Thiabendazole

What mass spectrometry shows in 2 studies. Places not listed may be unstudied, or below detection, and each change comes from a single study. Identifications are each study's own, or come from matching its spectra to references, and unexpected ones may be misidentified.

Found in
fruit juice (Citrus sinensis)  1 study
fruit peel (Citrus x paradisi)  1 study
vegetable curry (food metagenome)  1 study